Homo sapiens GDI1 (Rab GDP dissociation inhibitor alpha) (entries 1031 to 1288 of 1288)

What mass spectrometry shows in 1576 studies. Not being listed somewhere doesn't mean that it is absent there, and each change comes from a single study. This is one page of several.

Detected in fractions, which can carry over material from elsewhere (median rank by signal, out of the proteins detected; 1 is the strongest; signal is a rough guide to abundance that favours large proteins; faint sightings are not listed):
• PC-3 cells, extracellular vesicles: #800 of 3600 (1 study)
• HIPEC cells, extracellular vesicles (Homo sapiens with Human betaherpesvirus 5): #640 of 2300 (1 study)
• ascites, extracellular vesicles: #760 of 2900 (1 study)
• LAPC-4 cells, extracellular vesicles: #1100 of 5600 (1 study)
• HIPEC cells, extracellular vesicles: #670 of 2200 (1 study)
• blood plasma, depleted of abundant proteins: #900 of 3900 (2 studies, 680 to 1100)
• colorectal cancer organoids, culture medium: #880 of 3700 (1 study)
• A549 cells, late endosomes (Homo sapiens with Influenza A virus): #1300 of 7200 (1 study)
• IMR-5 cells, plasma membrane: #1000 of 4500 (1 study)
• SK-N-BE(2)-C cells, plasma membrane: #1100 of 4900 (1 study)
• HEK293T cells, extracellular vesicles: #1100 of 4200 (1 study)
• amniotic fluid, extracellular vesicles: #1100 of 4100 (2 studies, 840 to 1400)
• foreskin fibroblasts, cytoplasm: #1400 of 5900 (1 study)
• Huh7 cells, cytoplasm: #1400 of 5700 (1 study)
• HCT116 cells, nucleus: #1300 of 4700 (1 study)
• HEK293T cells, microsomes: #1600 of 6400 (1 study)
• A549 cells, early endosomes (Homo sapiens with Influenza A virus): #1900 of 7400 (1 study)

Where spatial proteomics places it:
• cytosol: U2OS cells, NCI-H1568 cells, HFFF2 cells, SGBS adipocytes, SGBS preadipocytes, iNeurons, iPSC-CMs, CFBE41o- cells, A549 cells
• cytoplasm: MRC-5 cells, fibroblasts, liver, HCT116 cells

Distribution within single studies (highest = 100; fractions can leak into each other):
• MDA-MB-157 cells 100, SUM149PT cells 70, MCF7 cells 62, BT-20 cells 55, down to CAL-51 cells 30
• MDA-MB-453 cells 100, SUM185PE cells 80, BT-549 cells 64, MDA-MB-231 cells 55, down to HCC2157 cells 27
• cortical neurons 100, neural progenitor cells 34, induced pluripotent stem cells 18
• hepatic stellate cells 100, liver sinusoidal endothelial cells 64, Kupffer cells 58, hepatocytes 15
• foreskin fibroblasts 100, embryoid bodies 65, induced pluripotent stem cells 39
• foreskin fibroblasts 100, embryoid bodies 76, embryonic stem cells 56
• ECRF24 cells 100, A-498 cells 100, Caki-2 cells 84, Caki-1 cells 54, down to ACHN cells 31
• RS4;11 cells 100, OCI-AML2 cells 81, Mono-Mac-6 cells 79, OCI-AML3 cells 78, down to HL-60 cells 32
• SK-MEL-1 cells 100, A375 cells 96, G-361 cells 95, SK-MEL-3 cells 75, down to RPMI-7951 cells 35
• TALL-104 cells 100, NALL-1 cells 93, COG-LL-394h cells 87, ALL-PO cells 83, down to MOLT-16 cells 27
• COR-L24 cells 100, TT cells 76, SU.86.86 cells 5, KYSE-270 cells 4
• Hs 766T cells 100, AsPC-1 cells 94, PL45 cells 34, MIA PaCa-2 cells 33
• HFE cells 100, MKN cells 52, NUGC cells 40
• SK-N-AS cells 100, HEK293T cells 78, Jurkat cells 68, CAL-33 cells 41
• adipocytes 100, white adipose tissue 43, stromal vascular fraction 43
• SNU-182 cells 100, SNU-387 cells 80, HLE cells 69, HLF cells 66, down to Hep3B cells 17
• MCF7 cells 100, LPS141 cells 74, BLM cells 61, SK-MEL-147 cells 56, down to A431 cells 25
• SW1990 cells 100, PANC-1 cells 92, HPAC cells 38, Panc 10.05 cells 33, down to MIA PaCa-2 cells 31
• Jurkat cells 100, GAMG cells 99, LNCaP cells 81, RKO cells 75, down to K562 cells 18
• SNU-182 cells 100, SNU-387 cells 80, HLE cells 69, HLF cells 65, down to Hep3B cells 17
• NCI-H23 cells culture medium 100, NCI-H1437 cells culture medium 56, NCI-H1975 cells culture medium 44
• CaOV3 cells 100, SK-OV-3 cells 93, OVSAHO cells 77, KURAMOCHI cells 63, down to A2780 cells 36
• red blood cells 100, reticulocytes 52, bone marrow reticulocytes 20
• fractions of neural stem cells: cytosol 100, whole 87, nucleus 32
• K562 cells 100, NOMO-1 cells 53, MOLM-16 cells 44
• BT-549 cells 100, MDA-MB-231 cells 54, MCF10A cells 16
• fractions of HEK293T cells: whole 100, microsomes 65, SEC61b-positive ER membrane vesicles 29
• fractions of aorta: anion exchange early peak 100, anion exchange late peak 76, whole extract 45
• fractions of aorta: anion exchange late peak 100, whole extract 64, heparin cation exchange peak 37

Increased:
• 22Rv1 prostate cancer cells vs benign RWPE-1 cells, both in MEM [human 22Rv1 prostate cancer cells vs human RWPE-1 benign prostate epithelial cells]: 2.3× (n=3)
• actinomycin D + nutlin-3a vs untreated [human A549 lung carcinoma cells (lysate)]: 1.6× (n=3)
• activated platelet-rich plasma vs platelet-poor plasma [blood plasma fractions of elderly patients after depletion of abundant proteins]: 7.4× (n=32)
• BT-549 triple-negative breast cancer cells vs non-tumorigenic MCF-10A cells [human BT-549 breast cancer cells vs human MCF-10A breast epithelial cells]: 6.3× (n=9)
• SARS-CoV-2 infection (24 h) vs mock [human Calu-3 cells]: 2.2× (n=3)
• day 43 vs day 0 of differentiation [human cerebral organoids derived from stem cells]: 2× (n=4)
• day 70 vs day 0 of differentiation [human cerebral organoids derived from stem cells]: 3.6× (n=4)
• day 120 vs day 0 of differentiation [human cerebral organoids derived from stem cells]: 3.6× (n=4)
• neurons vs neural progenitor cells [cortical neurons differentiated from human induced pluripotent stem cells vs neural progenitor cells differentiated from human induced pluripotent stem cells]: 2.6× (n=6)
• cortical organoids (IDMA medium) vs undifferentiated iPSCs [10-week cortical organoids differentiated from human induced pluripotent stem cells vs human induced pluripotent stem cells (UCLiOO017-A-1 line)]: 25× (n=3)
• cortical organoids (BrainPhys medium) vs undifferentiated iPSCs [10-week cortical organoids differentiated from human induced pluripotent stem cells vs human induced pluripotent stem cells (UCLiOO017-A-1 line)]: 17× (n=3)
• 14 days of differentiation (PBS) vs undifferentiated [human neural stem cells differentiated in culture for 14 days vs human neural stem cells in culture]: 3.5× (n=3)
• 90 days of differentiation vs undifferentiated stem cells [human neocortex-derived neuroepithelial stem cell cultures]: 1.6× (n=3)
• 120 days of differentiation vs undifferentiated stem cells [human neocortex-derived neuroepithelial stem cell cultures]: 1.9× (n=2)
• 3D bioreactor vs 2D plate culture, supermeres [conditioned medium of human DiFi colorectal cancer cells]: 2.1× (n=3)
• embryoid bodies vs iPSCs [embryoid bodies differentiated from human hi12 iPSCs vs human hi12 induced pluripotent stem cells]: 1.6× (n=3)
• embryoid body differentiation vs undifferentiated stem cells [embryoid bodies differentiated from human H9 embryonic stem cells vs human H9 embryonic stem cells]: 1.3× (n=3)
• polychromatophilic stage vs late basophilic stage [FACS-sorted erythroid cells from in vitro differentiation of human CD34+ hematopoietic stem and progenitor cells]: 1.6× (n=4)
• orthochromatic stage vs polychromatophilic stage [FACS-sorted erythroid cells from in vitro differentiation of human CD34+ hematopoietic stem and progenitor cells]: 1.6× (n=4)
• Barrett's esophagus vs normal esophagus [esophageal biopsies from humans]: 2× (n=5)
• 5 µM FRB44 vs untreated [patient-derived GNS166 glioma stem cells cultured as adherent neural stem cell cultures]: 1.5× (n=4)
• 5 µM FRB56 vs untreated [patient-derived GNS166 glioma stem cells cultured as adherent neural stem cell cultures]: 1.5× (n=4)
• UVA irradiation (24 h) vs unirradiated [human HaCaT keratinocyte cell line]: 1.9× (n=5)
• gefitinib-resistant HCC827/GR vs parental HCC827 [human HCC827 lung adenocarcinoma cells]: 1.6× (n=3)
• MRPS27 knockout vs wild type [human HEK293 cells]: 2.5× (n=4)
• MRPS31 knockout vs wild type [human HEK293 cells]: 1.7× (n=4)
• GTPBP8 knockout vs wild type [mitochondria isolated from human HEK293 cells]: 1.8× (n=3)
• COX6B1 knockout vs wild type [human HEK293 cells]: 2× (n=3)
• ATP5F1B knockout vs wild type [human HEK293 cells]: 1.5× (n=3)
• chronic heat stress 39 °C for 4 days vs 37 °C, Hsp90α knockout [human HEK293T cells]: 2.5× (n=3)
• chronic heat stress 39 °C for 4 days vs 37 °C, Hsp90β knockout [human HEK293T cells]: 2.2× (n=3)
• TSPAN2 overexpression vs CD63 overexpression [extracellular vesicles from human HEK-293T cells]: 1.9× (n=3)
• DMAC1 knockout vs wild type [human HEK293T cells]: 1.6× (n=3)
• MG132 vs DMSO in cysteine-free medium [human HEK293T cells]: 1.6× (n=4)
• 14 days on 3D PDMS scaffolds vs day 0 [CD34-positive hematopoietic stem cells from mobilized peripheral blood of healthy donors, expanded in vitro]: 1.8× (n=4)
• day 12 of hepatogenic differentiation vs day 0 undifferentiated [human induced pluripotent stem cells undergoing hepatogenic differentiation]: 1.6× (n=4)
• day 12 of HC3X differentiation vs day 0 undifferentiated [human induced pluripotent stem cells undergoing hepatogenic differentiation]: 1.5× (n=4)
• day 20 of HC3X differentiation vs day 0 undifferentiated [human induced pluripotent stem cells undergoing hepatogenic differentiation]: 2× (n=4)
• HNF4A DNA-binding domain deletion vs wild type, at day 9 [hepatic progenitor cells (day 9 of differentiation) derived from human embryonic stem cells]: 2× (n=4)
• HNF4A DNA-binding domain deletion vs wild type, at day 16 [immature hepatocytes (day 16 of differentiation) derived from human embryonic stem cells]: 2.1× (n=4)
• miR-940 overexpression vs control pre-miR transfection [human HT-1080 fibrosarcoma cells]: 2.6× (n=4)
• PHD2 and GSTP1 double knockout vs control [human HT29 colorectal cancer cells]: 1.6× (n=3)
• ionizing radiation-induced senescence vs proliferating cells [human hTERT RPE-1 retinal pigment epithelial cells]: 1.8× (n=4)
• day 7 vs day 0 of differentiation [human imBMEP-A immortalized bone marrow erythroid progenitor cells]: 17× (n=8)
• Inflachromene (5 days) vs untreated [proliferative early-passage human IMR90 lung fibroblasts]: 1.5× (n=3)
• induced hepatocytes vs iPSCs, both control [induced hepatocytes differentiated from human iPSCs in culture vs human induced pluripotent stem cells]: 1.7× (n=5)
• Ngn2-induced neurons (18 days) vs hiPSCs [human hiPSC-derived Ngn2-induced neurons vs human hiPSCs]: 5× (n=2)
• differentiation time point 10 vs time point 1 [human iPSC-derived NGN2-induced glutamatergic neurons]: 3.7× (n=2)
• day 1 vs day 0 of neuronal differentiation [H9 human embryonic stem cells differentiating into induced neurons by NGN2 induction]: 1.5× (n=2)
• day 2 vs day 0 of neuronal differentiation [H9 human embryonic stem cells differentiating into induced neurons by NGN2 induction]: 1.9× (n=2)
• day 4 vs day 0 of neuronal differentiation [H9 human embryonic stem cells differentiating into induced neurons by NGN2 induction]: 2.7× (n=2)
• day 6 vs day 0 of neuronal differentiation [H9 human embryonic stem cells differentiating into induced neurons by NGN2 induction]: 4.6× (n=2); this study has 3 more such comparisons
• 9 days of differentiation vs undifferentiated iPSCs [human iPSC-derived NGN2-induced glial-free excitatory neurons (igNeurons) differentiated from iPSCs]: 14× (n=3)
• day 40 neurons vs undifferentiated iPSCs [human iPSC-derived NGN2-induced glial-free excitatory neurons (igNeurons) differentiated from iPSCs]: 16× (n=3)
• day 7 of neuronal induction vs undifferentiated iPSCs [human iPSC-derived cells carrying doxycycline-inducible NGN2, cultured feeder-free]: 18× (n=3)
• day 14 of neuronal induction vs undifferentiated iPSCs [human iPSC-derived cells carrying doxycycline-inducible NGN2, cultured feeder-free]: 18× (n=3)
• Crohn's disease vs healthy control [intestinal biopsies (ileum or colon) from newly diagnosed, treatment-naive patients and healthy controls]: 2.2× (n=67)
• day 60 vs day 5 of maturation, cTnC D65A mutant [human iPSC-derived cardiomyocytes]: 1.7× (n=3)
• iPSC-derived endothelial cells (day 21) vs undifferentiated iPSCs [human iPSC-derived endothelial cells vs human induced pluripotent stem cells]: 3.3× (n=3)
• day 17 of differentiation vs day 0 [human induced pluripotent stem cells differentiated into keratinocytes in culture]: 1.8× (n=5)
• day 3 of neuronal differentiation vs undifferentiated iPSCs [human KOLF2.1J iPSCs differentiated into neurons in culture]: 3.7× (n=5)
• day 7 of neuronal differentiation vs undifferentiated iPSCs [human KOLF2.1J iPSCs differentiated into neurons in culture]: 13× (n=5)
• day 10 of neuronal differentiation vs undifferentiated iPSCs [human KOLF2.1J iPSCs differentiated into neurons in culture]: 19× (n=5)
• day 14 of neuronal differentiation vs undifferentiated iPSCs [human KOLF2.1J iPSCs differentiated into neurons in culture]: 23× (n=5); this study has 2 more such comparisons
• day 3 vs day 0 of doxycycline-induced NGN3 differentiation [human NGN3-inducible iPSC-derived neurons (NGN3m line) differentiated in culture]: 2.5× (n=3)
• day 5 vs day 0 of doxycycline-induced NGN3 differentiation [human NGN3-inducible iPSC-derived neurons (NGN3m line) differentiated in culture]: 5× (n=3)
• day 5 vs day 3 of doxycycline-induced NGN3 differentiation [human NGN3-inducible iPSC-derived neurons (NGN3m line) differentiated in culture]: 1.9× (n=3)
• day 4 of differentiation vs day 0 iPSCs [human Ff-I01 iPSCs differentiated into hepatocyte-like cells in 2D culture]: 2.1× (n=2)
• apical-out suspension culture vs Matrigel culture, both in differentiation medium for 6 days [human jejunal enteroids derived from adult stem cells]: 1.8× (n=4)
• erdafitinib-resistant vs parental [human JMSU1 bladder cancer cells]: 1.6× (n=3)
• PMA vs untreated, in SNORD127-inactivated cells [human K562 cells with SNORD127 gene inactivated]: 1.7× (n=3)
• PMA vs untreated, in SNORD98-inactivated cells [human K562 cells with SNORD98 gene inactivated]: 1.8× (n=4)
• PMA vs untreated, in SNORD91A-inactivated cells [human K562 cells with SNORD91A gene inactivated]: 1.9× (n=4)
• HSP90beta knockout vs empty vector [human K562 cells]: 1.6× (n=5)
• ATP6V1E1 knockdown vs non-targeting control [lysosomes isolated by Lyso-IP from human K562 CRISPRi cells (total lysosomal extract)]: 2.1× (n=3)
• LIN28A overexpression vs empty vector [human K562 cells stably transduced with a lentiviral vector]: 1.4× (n=3)
• chromophobe renal cell carcinoma tumour vs adjacent healthy kidney tissue [adjacent non-tumour kidney tissue from patients with chromophobe renal cell carcinoma]: 2.1× (n=10)
• day 34 vs day 22 of differentiation [kidney organoids differentiated from human induced pluripotent stem cells]: 1.7× (n=3)
• lymphocyte-rich hepatocellular carcinoma vs adjacent normal tissue [formalin-fixed paraffin-embedded liver tissue from patients with hepatocellular carcinoma]: 1.6× (n=13)
• day 15 of differentiation vs day 0, wild type [human LUHMES cells differentiated towards neurons in culture]: 16× (n=3)
• M2 macrophages vs monocytes [monocyte-derived myeloid cells from healthy human blood donors vs monocytes from healthy human blood donors]: 2× (n=3)
• TGF-β1 (10 days) vs untreated [human MCF10A cells]: 2.1× (n=2)
• STARD7 shRNA knockdown vs control shRNA [human MCF7 breast cancer cells]: 1.8× (n=3)
• long-term estrogen-deprived (LTED) vs parental, both serum-starved and unstimulated [human MCF7 breast cancer cells]: 4.1× (n=3)
• tamoxifen-resistant (TAMR) vs parental, both serum-starved and unstimulated [human MCF7 breast cancer cells]: 2.8× (n=3)
• long-term estrogen-deprived (LTED) cells in their own estrogen-free medium vs parental cells in normal medium [human MCF7 breast cancer cells]: 4.3× (n=3)
• tamoxifen-resistant (TAMR) cells with 4-hydroxytamoxifen vs parental cells in normal medium [human MCF7 breast cancer cells]: 2.1× (n=3)
• long-term estrogen deprivation vs parental regular medium [human MCF7 breast cancer cells]: 3.7× (n=3)
• palbociclib (7 days) vs DMSO, in serum-containing medium [human MDA-MB-231 breast cancer cells]: 1.6× (n=2)
• palbociclib (7 days) vs DMSO, serum-free medium for the last 24 h [human MDA-MB-231 breast cancer cells]: 1.6× (n=3)
• palbociclib (7 days) vs DMSO [serum-free culture medium of human MDA-MB-231 breast cancer cells]: 1.5× (n=3)
• MDA-MB-231 triple-negative breast cancer cells vs non-tumorigenic MCF-10A cells [human MDA-MB-231 breast cancer cells vs human MCF-10A breast epithelial cells]: 3.3× (n=9)
• PMA (96 h) vs untreated [human MO3.13 oligodendroglial cell line]: 1.6× (n=3)
• PMA vs untreated [human MO3.13 oligodendroglial cell line]: 1.6× (n=3)
• 100 nM crenolanib vs DMSO control [extracellular vesicles secreted by human MOLM-14 acute myeloid leukemia cells]: 1.3× (n=3)
• 10 nM crenolanib plus 50 nM HPI-1 vs DMSO control [extracellular vesicles secreted by human MOLM-14 acute myeloid leukemia cells]: 1.3× (n=3)
• differentiation time point 10 vs time point 1 [human iPSC-derived patterned motor neurons]: 6.5× (n=2)
• neural progenitor cells vs pluripotent stem cells [neural progenitor cells differentiated from human induced pluripotent stem cells vs human induced pluripotent stem cells]: 1.7× (n=6)
• 3D neurosphere culture vs 2D monolayer culture [iPSC-derived neural stem cells from human donors]: 2.9× (n=5)
• day 21 neural stem cells vs day 0 iPSCs [3D neural stem cell spheroids derived from human SBAD2 iPSCs by neural induction vs human SBAD2 induced pluripotent stem cells]: 3.5× (n=5)
• acinar cell carcinoma vs normal [formalin-fixed paraffin-embedded pancreas tissue from people]: 1.7× (n=9)
• pancreatic ductal adenocarcinoma vs normal [formalin-fixed paraffin-embedded pancreas tissue from people]: 1.5× (n=9)
• PC3 prostate cancer cells vs benign RWPE-1 cells, both in MEM [human PC3 prostate cancer cells vs human RWPE-1 benign prostate epithelial cells]: 2.2× (n=3)
• erythrocytes vs circulating reticulocytes [human erythrocytes isolated from peripheral blood vs human circulating reticulocytes isolated from peripheral blood]: 2× (n=4)
• day 3 vs day 0 of neuronal induction, 2D culture [human ReNcell neural stem cells differentiated into neurons]: 2.1× (n=2)
• day 8 vs day 0 of neuronal induction, 2D culture [human ReNcell neural stem cells differentiated into neurons]: 4× (n=2)
• day 18 vs day 0 of neuronal induction, 2D culture [human ReNcell neural stem cells differentiated into neurons]: 4.2× (n=2)
• day 8 vs day 0 of neuronal induction, 3D culture [human ReNcell neural stem cells differentiated into neurons]: 1.7× (n=2)
• day 18 vs day 0 of neuronal induction, 3D culture [human ReNcell neural stem cells differentiated into neurons]: 1.6× (n=2)
• palbociclib 6 days vs 2 days [human RPE1 cells arrested in G1 with palbociclib]: 1.4× (n=3)
• 10 µM TBBPA vs DMSO (8 days) [in vitro differentiated human SGBS adipocytes]: 1.6× (n=4)
• differentiated vs undifferentiated, wild type [human SH-SY5Y neuroblastoma cells]: 1.7× (n=3)
• FT671 vs DMSO, undifferentiated [human SH-SY5Y neuroblastoma cells]: 1.7× (n=3)
• retinoic acid then retinoic acid plus TPA in 3% FBS for 6 days vs undifferentiated [human SH-SY5Y neuroblastoma cells]: 1.5× (n=3)
• 500 nM decitabine vs untreated [human SKOV3-IP1 ovarian cancer cells]: 1.5× (n=3)
• synovial sarcoma vs undifferentiated pleomorphic sarcoma [formalin-fixed paraffin-embedded soft tissue sarcoma tumours from patients]: 1.9× (n=8)
• 4 days vs 0 min of differentiation [human pluripotent stem cells differentiating into cerebral organoids]: 1.3× (n=4)
• 8 days vs 0 min of differentiation [human pluripotent stem cells differentiating into cerebral organoids]: 1.8× (n=4)
• MZ1-resistant vs parental [human SUM159 breast cancer cells]: 2.9× (n=4)
• day 60 vs day 40 [intact dorsal forebrain-enriched telencephalic organoids grown from human H9 embryonic stem cells]: 1.4× (n=3)
• PMA-differentiated M0 macrophages vs undifferentiated THP-1 monocytes [PMA-differentiated human THP-1 macrophages vs human THP-1 cells]: 2.1× (n=3)
• prostratin vs untreated [human U1 promonocytic cells latently infected with HIV-1]: 1.4× (n=3)
• U266 EVs vs MM.1s EVs [extracellular vesicles from human U266 multiple myeloma cells vs extracellular vesicles from human MM.1s multiple myeloma cells]: 2.7× (n=3)

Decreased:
• EBV infection (4 days) vs uninfected [primary B cells isolated from human peripheral blood and cultured]: 2.4× (n=3)
• EBV infection (7 days) vs uninfected [primary B cells isolated from human peripheral blood and cultured]: 2.8× (n=3)
• EBV infection (14 days) vs uninfected [primary B cells isolated from human peripheral blood and cultured]: 2.8× (n=3)
• EBV infection (28 days) vs uninfected [primary B cells isolated from human peripheral blood and cultured]: 2.8× (n=3)
• adipogenic differentiation (14 days) vs undifferentiated [human bone marrow-derived mesenchymal stromal cells expanded in culture]: 2.6× (n=5)
• bone marrow (immature) reticulocytes vs circulating reticulocytes [human bone marrow reticulocytes vs human circulating reticulocytes isolated from peripheral blood]: 2.2× (n=4)
• schizophrenia patient-derived vs healthy control-derived [cerebral organoids (35-40 days in vitro) differentiated from human induced pluripotent stem cells]: 1.5× (n=8)
• primary colorectal cancer tumour vs normal colon tissue [formalin-fixed paraffin-embedded tissue from colorectal cancer patients]: 1.5× (n=16)
• E326K GCase overexpression vs empty vector [human Flp-In T-REx HEK293 cells inducibly expressing V5-FLAG-tagged GCase or empty vector]: 1.3× (n=2)
• cPDS vs untreated [human HEK293T cells]: 1.6× (n=5)
• MG132 (from 2 h after infection) vs no MG132, in vaccinia virus infection at 12 h [human HFFF-TERT fibroblasts]: 1.3× (n=3)
• aneurysm tissue without thrombus vs control aorta [infrarenal abdominal aorta tissue from human adults]: 3.3× (n=5)
• lesional vs non-lesional skin of psoriasis patients [laser-microdissected inner epidermis (excluding stratum corneum) of human skin biopsies]: 1.7× (n=8)
• lesional psoriasis skin vs healthy control skin [laser-microdissected inner epidermis (excluding stratum corneum) of human skin biopsies]: 1.7× (n=8)
• JC polyomavirus infection (day 14) vs mock infection [small extracellular vesicles from the supernatant of human iPSC-derived astrocytes]: 1.6× (n=4)
• JC polyomavirus infection (day 21) vs mock infection [small extracellular vesicles from the supernatant of human iPSC-derived astrocytes]: 1.5× (n=4)
• HSV-1 (MOI 1, 5 days) vs mock infection [human iPSC-derived (KOLF2.1J) neurons differentiated for 21 days]: 1.5× (n=3)
• day 17 of differentiation vs day 0 iPSCs [human Ff-I01 iPSCs differentiated into hepatocyte-like cells in 2D culture]: 2.6× (n=2)
• imatinib-resistant ImR vs parental K562, both drug-free [human K562 chronic myeloid leukemia cells and their imatinib-resistant derivative ImR]: 1.8× (n=4)
• IGF1 supplementation vs none, day 3 of differentiation [primary human myotubes differentiated in culture from skeletal muscle myoblasts in serum-free medium]: 2× (n=4)
• IGF1 supplementation vs none, day 5 of differentiation [primary human myotubes differentiated in culture from skeletal muscle myoblasts in serum-free medium]: 1.6× (n=4)
• IGF1 supplementation vs none, day 7 of differentiation [primary human myotubes differentiated in culture from skeletal muscle myoblasts in serum-free medium]: 1.7× (n=4)
• IGF1 supplementation vs none, day 8 of differentiation [primary human myotubes differentiated in culture from skeletal muscle myoblasts in serum-free medium]: 2.8× (n=4); this study has 2 more such comparisons
• day 59 duct-like organoids vs day 13 pancreatic progenitors [pancreatic cells differentiated in vitro from human embryonic stem cell line HUES8]: 1.4× (n=3)
• 500 nM brequinar (24 h) vs DMSO [human PaTu-8902 pancreatic cancer cells]: 1.7× (n=3)
• 5 uM brequinar (24 h) vs DMSO [human PaTu-8902 pancreatic cancer cells]: 1.6× (n=3)
• 500 nM brequinar (7 days) vs DMSO [human PaTu-8902 pancreatic cancer cells]: 1.3× (n=3)
• long-term zinc treatment vs untreated [human PC-3 prostate cancer cells]: 1.6× (n=3)
• squamous cell carcinoma vs basal cell carcinoma [tumour interstitial fluid from human skin tumour biopsies]: 1.8× (n=7)

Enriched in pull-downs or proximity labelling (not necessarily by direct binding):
• FLAG-AK2 pull-down vs empty vector pull-down, both SDA crosslinked in cells [anti-FLAG pull-downs from human 293 cells transfected with FLAG-AK2 vs anti-FLAG pull-downs from human 293 cells transfected with empty vector]: 2.1× (n=3)
• TLR7 probe vs IgG control [streptavidin pull-downs of cell-surface proximity-labelled human MEL562 melanoma cells]: 17× (n=3)
• OB-b3 probe vs parent compound OB-b alone [streptavidin-type (NeutrAvidin) enrichment of probe-labelled proteins from human SJSA-1 cells]: quantified only in probe (n=4)
• NS2A BioID vs negative control [BioID proximity-labelled proteins from human T-REx HEK293 cells]: 6.8× (n=3)

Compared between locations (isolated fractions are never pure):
• late vs early endosomes, infected without amphotericin B [Homo sapiens A549 cells]: 1.8× higher (n=3)
• primary adipocytes vs stromal vascular fraction [Homo sapiens]: 2× higher (n=7)
• anion exchange late peak vs protein extract [guanidine-HCl extracts of thoracic aortic aneurysm tissue from patients]: 1.8× higher (n=3)
• anion exchange early peak vs protein extract [guanidine-HCl extracts of thoracic aortic aneurysm tissue from patients]: 2.2× higher (n=3)
• density fraction 4 (endo-lysosomal-enriched EVs) vs fraction 1 (plasma membrane-enriched EVs) [extracellular vesicles isolated by density gradient from postmortem brain tissue of individuals with Alzheimer's disease]: 2× lower (n=8)
• density fraction 8 vs fraction 1 [extracellular vesicles isolated by density gradient from postmortem brain tissue of individuals with Alzheimer's disease]: 2.1× lower (n=5)
• P1 subpopulation vs unfractionated bulk sEVs [Homo sapiens cardiac progenitor cells extracellular vesicles]: 2.9× higher (n=4)
• MAIT cells vs non-MAIT CD3+ T cells [FACS-sorted T cell populations from peripheral blood of healthy adult volunteers]: 1.7× higher (n=3)
• nucleus vs cytosol, resting cells [Homo sapiens CD4+ T cells]: 7.2× lower (n=3)
• membrane/organelle fraction vs cytosol, resting cells [Homo sapiens CD4+ T cells]: 4× lower (n=3)
• isolated cerebral vessels vs bulk cortical tissue [cortical brain tissue of healthy adult humans]: 7.6× lower (n=4)
• DCX-YFP high vs DCX-YFP negative cells, time point 1 [FACS-sorted cells from human cerebral organoids carrying a DCX-YFP reporter]: 3.1× higher (n=3)
• DCX-YFP positive vs negative cells, time point 2 [FACS-sorted cells from human cerebral organoids carrying a DCX-YFP reporter]: 4.2× higher (n=3)
• cortical plate vs ventricular zone [microdissected layers of human developing neocortex]: 3.5× higher (n=4, technical repeats)
• nucleus vs cytoplasm in mock-infected cells [Homo sapiens cultured cells]: 8.1× lower (n=4)
• supermeres vs extracellular vesicle pellet, 2D culture [conditioned medium of human DiFi colorectal cancer cells]: 27× higher (n=3)
• FOXJ1-positive vs FOXJ1-negative epithelium [laser-microdissected epithelial cells from human fallopian tube lesions and high-grade serous carcinoma]: 1.5× higher (n=25)
• fibroblasts vs iPSCs [Homo sapiens]: 2.5× higher (n=3)
• foreskin fibroblasts vs H9 embryonic stem cells [Homo sapiens]: 1.8× higher (n=3)
• foreskin fibroblasts vs HS980 embryonic stem cells [Homo sapiens]: 1.3× higher (n=3)
• HCT116 vs HCT15 cells, both with BSA vehicle [Homo sapiens]: 1.8× higher (n=6)
• nuclear fraction vs cytoplasmic fraction [Homo sapiens HEK293F cells]: 14× lower (n=4)
• microsomes vs cell lysate [human HEK293T cells expressing cleavable epitope-tagged SEC61b]: 1.6× lower (n=3)
• hepatic stellate cells vs hepatocytes [Homo sapiens]: 7.1× higher (n=3)
• HepG2 cells vs PH5CH hepatocytes [Homo sapiens]: 2.6× lower (n=3)
• HT-29 cells vs iPSCs [Homo sapiens]: 1.7× higher (n=3)
• Huh-7 Lunet hepatoma cells vs HEK293 cells [Homo sapiens]: 2× lower (n=4)
• HUVECs vs iPSCs [Homo sapiens]: 2.5× higher (n=3)
• neurites vs somata, wild-type ZNF804A [Homo sapiens iPSC-derived cortical neurons]: 1.6× higher (n=5)
• KURAMOCHI vs CAOV3 cells [Homo sapiens]: 1.6× lower (n=6)
• liver sinusoidal endothelial cells vs hepatocytes [Homo sapiens]: 3.7× higher (n=3)
• low-density vs normal-density neutrophils, both from G-CSF-treated donors [Homo sapiens]: 3.6× lower (n=6)
• MoVes vs small EVs [extracellular vesicles from human MDA-MB-231 breast cancer cells]: 2× higher (n=3)
• monocytes vs CD8+ T cells [Homo sapiens]: 2.7× lower (n=4)
• nucleus vs whole cell input [human neural stem cells]: 2.6× lower (n=4)
• nucleus vs cytosol [human neural stem cells]: 3× lower (n=4)
• hSYN1::dTomato+ neurons vs SOX2::EGFP+ progenitors at day 40 [Homo sapiens]: 2.4× higher (n=3)
• hSYN1::dTomato+ neurons vs SOX2::EGFP+ progenitors at day 60 [Homo sapiens]: 1.9× higher (n=3)
• hSYN1::dTomato+ neurons vs SOX2::EGFP+ progenitors at day 90 [Homo sapiens]: 1.5× higher (n=3)
• hSYN1::dTomato+ neurons vs SOX2::EGFP+ progenitors at day 120 [Homo sapiens]: 1.6× higher (n=3)
• islets vs exocrine tissue, non-pregnant [Homo sapiens]: 2.6× higher (n=6)
• stroma vs tumor epithelium [Homo sapiens]: 2× higher (n=15)
• large EVs vs small EVs, both from non-demented controls [Homo sapiens prefrontal cortex]: 3.1× higher (n=3, technical repeats)
• RKO cells vs iPSCs [Homo sapiens]: 1.6× higher (n=3)
• tumor cell compartment vs stroma compartment, primary tumor [Homo sapiens]: 2.1× higher (n=12)
• small extracellular vesicles vs cell lysate [human SW480 colorectal cancer cells]: quantified only in SW480 sEV (n=3)
• large extracellular vesicles vs cell lysate [human SW480 colorectal cancer cells]: quantified only in SW480 lEV (n=3)
• small membrane-bound remnants vs cell lysate [human SW480 colorectal cancer cells]: quantified only in SW480 sMB-R (n=3)
• small extracellular vesicles vs cell lysate [human SW620 colorectal cancer cells]: quantified only in SW620 sEV (n=3)
• large extracellular vesicles vs cell lysate [human SW620 colorectal cancer cells]: quantified only in SW620 lEV (n=3)
• extruded nanovesicles vs whole cell lysate [Homo sapiens trophectoderm stem cells]: 16× lower (n=5)
• extracellular vesicles vs whole cell lysate [Homo sapiens trophectoderm stem cells]: 1.7× higher (n=6)
• visceral vs subcutaneous adipose tissue [Homo sapiens]: 1.7× higher (n=32)
• purified myelin vs white matter homogenate [Homo sapiens white matter]: 5.3× lower (n=2)